**Inosine monophosphate**

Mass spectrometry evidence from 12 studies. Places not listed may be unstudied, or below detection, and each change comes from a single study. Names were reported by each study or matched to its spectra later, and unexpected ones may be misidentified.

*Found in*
  liver (Mus musculus) | 3 studies
  whole body (Drosophila melanogaster) | 1 study
  head (Drosophila melanogaster) | 1 study
  cultured cells (Escherichia coli) | 1 study
  MDA-MB-468 cells (Homo sapiens) | 1 study
  PC-3 cells (Homo sapiens) | 1 study
  kidney (Mus musculus) | 1 study
  bone marrow-derived macrophages (Mus musculus) | 1 study
  skeletal muscle (Mus musculus) | 1 study
  blood serum (Mus musculus) | 1 study
  heart (Mus musculus) | 1 study
  leaf (Oryza sativa) | 1 study
  esophageal epithelium (Rattus norvegicus) | 1 study
  cultured cells (Salmonella enterica) | 1 study

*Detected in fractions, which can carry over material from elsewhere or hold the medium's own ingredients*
  cultured cells, culture medium (Escherichia coli) | 1 study

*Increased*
  ridA knockout vs wild type — Salmonella enterica cells grown in M9 minimal medium — 5.6-fold (n=6)
  ridA Rid2 Rid7 triple knockout vs wild type — Salmonella enterica cells grown in M9 minimal medium — 3.4-fold (n=6)

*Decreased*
  LPS + IFN-gamma (18 h) vs untreated, in Hif1a knockout cells — bone marrow-derived macrophages from mice — 12-fold (n=4)
  homocysteine medium (24 h) vs methionine medium — human MDA-MB-468 breast cancer cells — 2.3-fold (n=4)
  homocysteine medium (48 h) vs methionine medium — human MDA-MB-468 breast cancer cells — 1.6-fold (n=4)